== Change in plasma polar metabolites over 71 hours of saline infusion in adults with overweight or obesity ==

In the placebo arm of a glucagon infusion trial, healthy inpatient adults with overweight or obesity received intravenous saline continuously for 72 hours. Fasting plasma from 71 hours into the infusion is compared with fasting plasma taken 30 minutes before it started. This comparison shows what changes over the stay without glucagon.

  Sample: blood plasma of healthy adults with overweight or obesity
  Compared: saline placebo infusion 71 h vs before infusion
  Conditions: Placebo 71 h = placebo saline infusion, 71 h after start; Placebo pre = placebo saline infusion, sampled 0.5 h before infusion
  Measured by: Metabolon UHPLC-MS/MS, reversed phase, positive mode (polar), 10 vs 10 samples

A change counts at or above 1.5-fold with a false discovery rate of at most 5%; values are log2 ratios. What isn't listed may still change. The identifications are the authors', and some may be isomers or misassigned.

Of 171 compounds compared, 3 were higher and 2 lower in “Placebo 71 h” than in “Placebo pre”.

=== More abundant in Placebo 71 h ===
  N-Acetylalliin  +2.5, 9/10 agree, q=0.005
  Alliin  +2.4, 9/10 agree, q=0.02
  3-Hydroxystachydrine (tentative)  +1.3, 10/10 agree, q=0.0002

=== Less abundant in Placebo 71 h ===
  2-Methylbutyrylglycine  -2.2, 10/10 agree, q=0.005
  Pipecolic acid  -0.8, 10/10 agree, q=0.005

Few metabolites move. The largest rises are alliin and N-acetylalliin, which come from garlic, and 3-hydroxystachydrine, a plant betaine associated with citrus. The same shifts appear at 71 hours in the low-dose glucagon arm, so they most likely reflect meals served during the inpatient stay rather than the saline itself.